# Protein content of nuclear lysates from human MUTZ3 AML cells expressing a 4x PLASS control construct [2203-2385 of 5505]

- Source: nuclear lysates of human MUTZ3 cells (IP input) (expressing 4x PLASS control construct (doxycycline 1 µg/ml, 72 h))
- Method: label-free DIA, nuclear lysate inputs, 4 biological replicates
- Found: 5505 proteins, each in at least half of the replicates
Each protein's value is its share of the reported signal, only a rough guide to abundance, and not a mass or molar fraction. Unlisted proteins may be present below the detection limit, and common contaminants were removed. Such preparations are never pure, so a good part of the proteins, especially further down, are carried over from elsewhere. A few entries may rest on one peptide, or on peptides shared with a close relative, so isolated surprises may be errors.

Mediator of RNA polymerase II transcription subunit 8 (MED8) [Q96G25]: 47 ppm, annotated in: nucleus; Eukaryotic translation initiation factor 3 subunit D (EIF3D) [O15371]: 47 ppm, annotated in: cytoplasm; Importin subunit alpha-3 (KPNA4) [O00629]: 47 ppm, annotated in: cytoplasm and nucleus; RING1 and YY1-binding protein (RYBP) [Q8N488]: 47 ppm, annotated in: nucleus and cytoplasm; DnaJ homolog subfamily C member 3 (DNAJC3) [Q13217]: 47 ppm, annotated in: endoplasmic reticulum; Mediator of RNA polymerase II transcription subunit 21 (MED21) [Q13503]: 47 ppm, annotated in: nucleus; PHD finger protein 12 (PHF12) [Q96QT6]: 47 ppm, annotated in: nucleus; Ribonuclease P protein subunit p14 (RPP14) [O95059]: 47 ppm, annotated in: nucleus and nucleolus; Mediator of RNA polymerase II transcription subunit 18 (MED18) [Q9BUE0]: 47 ppm, annotated in: nucleus.
BRCA2-interacting transcriptional repressor EMSY (EMSY) [Q7Z589]: 47 ppm, annotated in: nucleus; Serine/threonine-protein kinase N1 (PKN1) [Q16512]: 47 ppm, annotated in: cytoplasm and nucleus; Serine-protein kinase ATM (ATM) [Q13315]: 47 ppm, annotated in: nucleus and cytoplasmic vesicle; Mediator of RNA polymerase II transcription subunit 31 (MED31) [Q9Y3C7]: 47 ppm, annotated in: nucleus; Protein kinase C delta type (PRKCD) [Q05655]: 47 ppm, annotated in: cytoplasm and perinuclear region; Stress-induced-phosphoprotein 1 (STIP1) [P31948]: 47 ppm, annotated in: cytoplasm and nucleus; Zinc finger protein 830 (ZNF830) [Q96NB3]: 47 ppm, annotated in: nucleus and chromosome; Cytoplasmic FMR1-interacting protein 2 (CYFIP2) [Q96F07]: 47 ppm, annotated in: cytoplasm and nucleus; Protein FAM91A1 (FAM91A1) [Q658Y4]: 47 ppm, annotated in: Golgi and cytoplasmic vesicle.
Ubiquitin-fold modifier-conjugating enzyme 1 (UFC1) [Q9Y3C8]: 47 ppm; POZ-, AT hook-, and zinc finger-containing protein 1 (PATZ1) [Q9HBE1]: 47 ppm, annotated in: nucleus; SWI/SNF-related matrix-associated actin-dependent regulator of chromatin subfamily A-like protein 1 (SMARCAL1) [Q9NZC9]: 47 ppm, annotated in: nucleus; Probable ATP-dependent RNA helicase DDX27 (DDX27) [Q96GQ7]: 46 ppm, annotated in: nucleus and nucleolus; SH3 domain-containing kinase-binding protein 1 (SH3KBP1) [Q96B97]: 46 ppm, annotated in: cytoplasm and cytoskeleton; COP9 signalosome complex subunit 5 (COPS5) [Q92905]: 46 ppm, annotated in: cytoplasm and cytosol; Scaffold attachment factor B2 (SAFB2) [Q14151]: 46 ppm, annotated in: cytoplasm and nucleus; Glutathione S-transferase omega-1 (GSTO1) [P78417]: 46 ppm, annotated in: cytoplasm and cytosol; Polycomb protein EED (EED) [O75530]: 46 ppm, annotated in: nucleus and chromosome.
Transcription initiation factor TFIID subunit 1 (TAF1) [P21675]: 46 ppm, annotated in: nucleus; Protein mago nashi homolog (MAGOH) [P61326]: 46 ppm, annotated in: nucleus and cytoplasm; AT-rich interactive domain-containing protein 3A (ARID3A) [Q99856]: 46 ppm, annotated in: nucleus and cytoplasm; Cytoplasmic dynein 1 heavy chain 1 (DYNC1H1) [Q14204]: 46 ppm, annotated in: cytoplasm and cytoskeleton; Serum response factor-binding protein 1 (SRFBP1) [Q8NEF9]: 46 ppm, annotated in: cytoplasm and perinuclear region; Echinoderm microtubule-associated protein-like 3 (EML3) [Q32P44]: 46 ppm, annotated in: cytoplasm and cytoskeleton; Meiotic nuclear division protein 1 homolog (MND1) [Q9BWT6]: 46 ppm, annotated in: nucleus; Oxygen-dependent coproporphyrinogen-III oxidase, mitochondrial (CPOX) [P36551]: 46 ppm, annotated in: mitochondrion; Electron transfer flavoprotein subunit alpha, mitochondrial (ETFA) [P13804]: 46 ppm, annotated in: mitochondrion.
HMG box transcription factor BBX (BBX) [Q8WY36]: 46 ppm, annotated in: nucleus; Histone acetyltransferase KAT2A (KAT2A) [Q92830]: 46 ppm, annotated in: nucleus and chromosome; E3 ubiquitin-protein ligase Itchy homolog (ITCH) [Q96J02]: 46 ppm, annotated in: cell membrane and cytoplasm; Bromodomain-containing protein 9 (BRD9) [Q9H8M2]: 46 ppm, annotated in: nucleus; Large ribosomal subunit protein mL41 (MRPL41) [Q8IXM3]: 46 ppm, annotated in: mitochondrion; COP9 signalosome complex subunit 8 (COPS8) [Q99627]: 46 ppm, annotated in: cytoplasm and nucleus; KAT8 regulatory NSL complex subunit 3 (KANSL3) [Q9P2N6]: 46 ppm, annotated in: nucleus and mitochondrion; Exportin-7 (XPO7) [Q9UIA9]: 46 ppm, annotated in: cytoplasm and nucleus; Forkhead box protein K1 (FOXK1) [P85037]: 46 ppm, annotated in: nucleus and cytoplasm.
Isoform of P09668, Pro-cathepsin H (CTSH) [A0A7I2V314]: 46 ppm; Transmembrane emp24 domain-containing protein 5 (TMED5) [Q9Y3A6]: 45 ppm, annotated in: endoplasmic reticulum and Golgi; ADP-ribosylation factor GTPase-activating protein 3 (ARFGAP3) [Q9NP61]: 45 ppm, annotated in: cytoplasm and Golgi; ATP-dependent Clp protease proteolytic subunit, mitochondrial (CLPP) [Q16740]: 45 ppm, annotated in: mitochondrion; Cell surface A33 antigen (GPA33) [Q99795]: 45 ppm, annotated in: membrane; BRCA1-associated protein (BRAP) [Q7Z569]: 45 ppm, annotated in: cytoplasm; Rho-associated protein kinase 1 (ROCK1) [Q13464]: 45 ppm, annotated in: cytoplasm and cytoskeleton; Raftlin (RFTN1) [Q14699]: 45 ppm, annotated in: cell membrane and cytoplasm; Mitogen-activated protein kinase kinase kinase kinase 4 (MAP4K4) [O95819]: 45 ppm, annotated in: cytoplasm.
COX assembly mitochondrial protein homolog (CMC1) [Q7Z7K0]: 45 ppm, annotated in: mitochondrion; Calcium uniporter protein, mitochondrial (MCU) [Q8NE86]: 45 ppm, annotated in: mitochondrion; Forkhead box protein P4 (FOXP4) [Q8IVH2]: 45 ppm, annotated in: nucleus; NF-kappa-B-activating protein (NKAP) [Q8N5F7]: 45 ppm, annotated in: nucleus; B-cell receptor-associated protein 31 (BCAP31) [P51572]: 45 ppm, annotated in: endoplasmic reticulum; Transcription factor 12 (TCF12) [Q99081]: 45 ppm, annotated in: nucleus; Upstream-binding protein 1 (UBP1) [Q9NZI7]: 45 ppm, annotated in: nucleus; GPI-anchor transamidase (PIGK) [Q92643]: 45 ppm, annotated in: endoplasmic reticulum; Tyrosine-protein kinase ABL1 (ABL1) [P00519]: 45 ppm, annotated in: cytoplasm and cytoskeleton.
Dynactin subunit 1 (DCTN1) [Q14203]: 45 ppm, annotated in: cytoplasm and cytoskeleton; Pescadillo homolog (PES1) [O00541]: 45 ppm, annotated in: nucleus and nucleolus; Enhancer of polycomb homolog 1 (EPC1) [Q9H2F5]: 45 ppm, annotated in: nucleus and cytoplasm; SNW domain-containing protein 1 (SNW1) [Q13573]: 45 ppm, annotated in: nucleus; COMMD3-BMI1 readthrough, COMMD3-BMI1 readthrough (COMMD3-BMI1) [R4GMX3]: 45 ppm; MICOS complex subunit MIC27 (APOOL) [Q6UXV4]: 45 ppm, annotated in: mitochondrion; Adenine phosphoribosyltransferase (APRT) [P07741]: 45 ppm, annotated in: cytoplasm; WD repeat-containing protein 55 (WDR55) [Q9H6Y2]: 45 ppm, annotated in: nucleus and nucleolus; Platelet basic protein (PPBP) [P02775]: 45 ppm, annotated in: secreted.
Rho GTPase-activating protein 45 (ARHGAP45) [Q92619]: 45 ppm, annotated in: cytoplasm and cell projection; CDC42 small effector protein 2 (CDC42SE2) [Q9NRR3]: 45 ppm, annotated in: cytoplasm and cytoskeleton; 3-hydroxyisobutyryl-CoA hydrolase, mitochondrial (HIBCH) [Q6NVY1]: 45 ppm, annotated in: mitochondrion; Mesoderm-specific transcript homolog protein (MEST) [Q5EB52]: 45 ppm, annotated in: endoplasmic reticulum; RNA guanine-N7 methyltransferase activating subunit (RAMAC) [Q9BTL3]: 45 ppm, annotated in: nucleus; DNA excision repair protein ERCC-1 (ERCC1) [P07992]: 45 ppm, annotated in: nucleus and cytoplasm; Zinc finger protein 629 (ZNF629) [Q9UEG4]: 45 ppm, annotated in: nucleus; Eukaryotic translation initiation factor 3 subunit G (EIF3G) [O75821]: 45 ppm, annotated in: cytoplasm and nucleus; Tripartite motif-containing protein 26 (TRIM26) [Q12899]: 44 ppm, annotated in: cytoplasm and nucleus.
Isoform of Q9Y6A9, Signal peptidase complex subunit 1 (SPCS1) [A0A5F9YFS9]: 44 ppm; Serine/threonine-protein kinase 25 (STK25) [O00506]: 44 ppm, annotated in: cytoplasm and Golgi; Mitochondrial import inner membrane translocase subunit Tim10 (TIMM10) [P62072]: 44 ppm, annotated in: mitochondrion; GPI-anchor transamidase component PIGU (PIGU) [Q9H490]: 44 ppm, annotated in: endoplasmic reticulum; Small ribosomal subunit protein uS3m (MRPS24) [Q96EL2]: 44 ppm, annotated in: mitochondrion; Neuroblast differentiation-associated protein AHNAK (AHNAK) [Q09666]: 44 ppm, annotated in: nucleus; Activity-dependent neuroprotector homeobox protein (ADNP) [Q9H2P0]: 44 ppm, annotated in: nucleus and chromosome; Splicing factor 3B subunit 4 (SF3B4) [Q15427]: 44 ppm, annotated in: nucleus; Craniofacial development protein 1 (CFDP1) [Q9UEE9]: 44 ppm, annotated in: chromosome and centromere.
28S rRNA (uridine-N(3))-methyltransferase (SPOUT1) [Q5T280]: 44 ppm, annotated in: cytoplasm and cytoskeleton; Condensin-2 complex subunit G2 (NCAPG2) [Q86XI2]: 44 ppm, annotated in: nucleus; Iron-sulfur cluster assembly enzyme ISCU (ISCU) [Q9H1K1]: 44 ppm, annotated in: mitochondrion and cytoplasm; Pantetheinase (VNN1) [O95497]: 44 ppm, annotated in: cell membrane; Zinc finger and BTB domain-containing protein 7B (ZBTB7B) [O15156]: 44 ppm, annotated in: nucleus; Sec1 family domain-containing protein 1 (SCFD1) [Q8WVM8]: 44 ppm, annotated in: cytoplasm and endoplasmic reticulum; Protein AAR2 homolog (AAR2) [Q9Y312]: 44 ppm; Glutaredoxin-3 (GLRX3) [O76003]: 44 ppm, annotated in: cytoplasm and cytosol; Lysine-specific demethylase 5D (KDM5D) [Q9BY66]: 44 ppm, annotated in: nucleus.
Methylmalonic aciduria type A protein, mitochondrial (MMAA) [Q8IVH4]: 44 ppm, annotated in: mitochondrion and cytoplasm; Isoform of Q9UJF2, Ras GTPase-activating protein nGAP (RASAL2) [A0A8Q3SIU1]: 44 ppm; Probable E3 ubiquitin-protein ligase IRF2BPL (IRF2BPL) [Q9H1B7]: 44 ppm, annotated in: nucleus; N-alpha-acetyltransferase 25, NatB auxiliary subunit (NAA25) [Q14CX7]: 44 ppm, annotated in: cytoplasm; Fascin (FSCN1) [Q16658]: 44 ppm, annotated in: cytoplasm and cytosol; Nuclear autoantigenic sperm protein (NASP) [P49321]: 44 ppm, annotated in: cytoplasm and nucleus; Ribonucleases P/MRP protein subunit POP1 (POP1) [Q99575]: 44 ppm, annotated in: nucleus and nucleolus; Charged multivesicular body protein 2b (CHMP2B) [Q9UQN3]: 44 ppm, annotated in: cytoplasm and cytosol; Eukaryotic translation initiation factor 2D (EIF2D) [P41214]: 44 ppm, annotated in: cytoplasm.
Lysine-specific demethylase 6A (KDM6A) [O15550]: 44 ppm, annotated in: nucleus; Translocon-associated protein subunit gamma (SSR3) [Q9UNL2]: 44 ppm, annotated in: endoplasmic reticulum; Kinetochore protein Nuf2 (NUF2) [Q9BZD4]: 44 ppm, annotated in: nucleus and chromosome; Spermatogenesis-defective protein 39 homolog (VIPAS39) [Q9H9C1]: 43 ppm, annotated in: cytoplasm and cytoplasmic vesicle; Mitochondrial ribosome-associated GTPase 1 (MTG1) [Q9BT17]: 43 ppm, annotated in: mitochondrion; Ras-related protein Rap-2b (RAP2B) [P61225]: 43 ppm, annotated in: recycling endosome membrane; Alpha-1,6-mannosyl-glycoprotein 2-beta-N-acetylglucosaminyltransferase (MGAT2) [Q10469]: 43 ppm, annotated in: Golgi; Periodic tryptophan protein 1 homolog (PWP1) [Q13610]: 43 ppm, annotated in: nucleus and nucleolus; Poly(A) polymerase gamma (PAPOLG) [Q9BWT3]: 43 ppm, annotated in: nucleus.
Large ribosomal subunit protein mL65 (MRPS30) [Q9NP92]: 43 ppm, annotated in: mitochondrion; Dynein axonemal heavy chain 5 (DNAH5) [Q8TE73]: 43 ppm, annotated in: cytoplasm and cytoskeleton; Flotillin-1 (FLOT1) [O75955]: 43 ppm, annotated in: cell membrane and endosome; Mitochondrial import inner membrane translocase subunit Tim9 (TIMM9) [Q9Y5J7]: 43 ppm, annotated in: mitochondrion; Small ribosomal subunit protein mS25 (MRPS25) [P82663]: 43 ppm, annotated in: mitochondrion; ATP-dependent 6-phosphofructokinase, platelet type (PFKP) [Q01813]: 43 ppm, annotated in: cytoplasm; Nuclear transcription factor Y subunit alpha (NFYA) [P23511]: 43 ppm, annotated in: nucleus; Beta-centractin (ACTR1B) [P42025]: 43 ppm, annotated in: cytoplasm and cytoskeleton; Proteasome subunit alpha type-6 (PSMA6) [P60900]: 43 ppm, annotated in: cytoplasm and nucleus.
Tapasin (TAPBP) [O15533]: 43 ppm, annotated in: endoplasmic reticulum; Zinc finger protein 346 (ZNF346) [Q9UL40]: 43 ppm, annotated in: nucleus and nucleolus; Putative GTP-binding protein 6 (GTPBP6) [O43824]: 43 ppm; NADH dehydrogenase [ubiquinone] 1 beta subcomplex subunit 4 (NDUFB4) [O95168]: 43 ppm, annotated in: mitochondrion; Disks large-associated protein 5 (DLGAP5) [Q15398]: 43 ppm, annotated in: nucleus and cytoplasm; WD repeat-containing protein 74 (WDR74) [Q6RFH5]: 43 ppm, annotated in: nucleus and nucleolus; RNA-binding protein 6 (RBM6) [P78332]: 43 ppm, annotated in: nucleus; Anaphase-promoting complex subunit 5 (ANAPC5) [Q9UJX4]: 43 ppm, annotated in: nucleus and cytoplasm; Lysine--tRNA ligase (KARS1) [Q15046]: 43 ppm, annotated in: cytoplasm and cytosol.
Protein numb homolog (NUMB) [P49757]: 43 ppm, annotated in: cell membrane and endosome membrane; Lysine-specific histone demethylase 2 (KDM1B) [Q8NB78]: 43 ppm, annotated in: nucleus and chromosome; Sterile alpha motif domain-containing protein 1 (SAMD1) [Q6SPF0]: 43 ppm, annotated in: nucleus and chromosome; Ubinuclein-1 (UBN1) [Q9NPG3]: 42 ppm, annotated in: nucleus and nucleoplasm; Thymosin beta-4 (TMSB4X) [P62328]: 42 ppm, annotated in: cytoplasm and cytoskeleton; Growth factor receptor-bound protein 10 (GRB10) [Q13322]: 42 ppm, annotated in: cytoplasm; Glycogen synthase kinase-3 beta (GSK3B) [P49841]: 42 ppm, annotated in: cytoplasm and nucleus; Actin-related protein 8 (ACTR8) [Q9H981]: 42 ppm, annotated in: nucleus and chromosome; Nuclear factor of activated T-cells, cytoplasmic 3 (NFATC3) [Q12968]: 42 ppm, annotated in: cytoplasm and nucleus.
Small ribosomal subunit protein uS2m (MRPS2) [Q9Y399]: 42 ppm, annotated in: mitochondrion; Triokinase/FMN cyclase (TKFC) [Q3LXA3]: 42 ppm; Microtubule-associated protein RP/EB family member 2 (MAPRE2) [Q15555]: 42 ppm, annotated in: cytoplasm and cytoskeleton; N-alpha-acetyltransferase 15, NatA auxiliary subunit (NAA15) [Q9BXJ9]: 42 ppm, annotated in: cytoplasm and nucleus; MAP3K12-binding inhibitory protein 1 (MBIP) [Q9NS73]: 42 ppm, annotated in: nucleus and cytoplasm; Thioredoxin-like protein 1 (TXNL1) [O43396]: 42 ppm, annotated in: cytoplasm and nucleus; Leucine-rich repeat flightless-interacting protein 2 (LRRFIP2) [Q9Y608]: 42 ppm; Serine/threonine-protein kinase tousled-like 1 (TLK1) [Q9UKI8]: 42 ppm, annotated in: nucleus; Ribosome-binding protein 1 (RRBP1) [Q9P2E9]: 42 ppm, annotated in: endoplasmic reticulum.
Zinc finger protein 740 (ZNF740) [Q8NDX6]: 42 ppm, annotated in: nucleus; Oxysterol-binding protein-related protein 8 (OSBPL8) [Q9BZF1]: 42 ppm, annotated in: endoplasmic reticulum and nucleus; 1-phosphatidylinositol 4,5-bisphosphate phosphodiesterase beta-3 (PLCB3) [Q01970]: 42 ppm, annotated in: cytoplasm and membrane; NADH dehydrogenase [ubiquinone] 1 beta subcomplex subunit 1 (NDUFB1) [O75438]: 42 ppm, annotated in: mitochondrion; Syntaxin-4 (STX4) [Q12846]: 42 ppm, annotated in: cell membrane and cell projection; Cysteine-rich PDZ-binding protein (CRIPT) [Q9P021]: 42 ppm, annotated in: cytoplasm and synapse; Forkhead box protein K2 (FOXK2) [Q01167]: 42 ppm, annotated in: nucleus and cytoplasm; Galectin-8 (LGALS8) [O00214]: 42 ppm, annotated in: cytoplasmic vesicle and cytoplasm; Coiled-coil and C2 domain-containing protein 1A (CC2D1A) [Q6P1N0]: 42 ppm, annotated in: cytoplasm and nucleus.
Testis-expressed protein 30 (TEX30) [Q5JUR7]: 42 ppm; Programmed cell death protein 4 (PDCD4) [Q53EL6]: 42 ppm, annotated in: nucleus and cytoplasm; Small subunit processome component 20 homolog (UTP20) [O75691]: 42 ppm, annotated in: nucleus and nucleolus; Proteasome subunit beta type-2 (PSMB2) [P49721]: 42 ppm, annotated in: cytoplasm and nucleus; MORF4 family-associated protein 1 (MRFAP1) [Q9Y605]: 41 ppm, annotated in: nucleus and cytoplasm; Methyl-CpG-binding domain protein 2 (MBD2) [Q9UBB5]: 41 ppm, annotated in: nucleus and chromosome; E3 ubiquitin-protein ligase RNF114 (RNF114) [Q9Y508]: 41 ppm, annotated in: cytoplasm and nucleus; Proline-rich protein 12 (PRR12) [Q9ULL5]: 41 ppm, annotated in: nucleus and postsynaptic density; T-complex protein 1 subunit zeta (CCT6A) [P40227]: 41 ppm, annotated in: cytoplasm.
Multidrug resistance-associated protein 1 (ABCC1) [P33527]: 41 ppm, annotated in: cell membrane and basolateral cell membrane; Eukaryotic translation initiation factor 3 subunit L (EIF3L) [Q9Y262]: 41 ppm, annotated in: cytoplasm; Cyclin-C (CCNC) [P24863]: 41 ppm, annotated in: nucleus; Protein FAM210A (FAM210A) [Q96ND0]: 41 ppm, annotated in: membrane and mitochondrion; Diacylglycerol kinase zeta (DGKZ) [Q13574]: 41 ppm, annotated in: nucleus and cytoplasm; Zinc finger protein 592 (ZNF592) [Q92610]: 41 ppm, annotated in: nucleus; Corepressor interacting with RBPJ 1 (CIR1) [Q86X95]: 41 ppm, annotated in: nucleus and cytoplasm; Snurportin-1 (SNUPN) [O95149]: 41 ppm, annotated in: nucleus and cytoplasm; FAD-dependent oxidoreductase domain-containing protein 1 (FOXRED1) [Q96CU9]: 41 ppm, annotated in: mitochondrion.
Glucocorticoid modulatory element-binding protein 1 (GMEB1) [Q9Y692]: 41 ppm, annotated in: nucleus and cytoplasm; Lysine-specific demethylase 4B (KDM4B) [O94953]: 41 ppm, annotated in: nucleus; Synaptotagmin-like protein 1 (SYTL1) [Q8IYJ3]: 41 ppm, annotated in: cell membrane.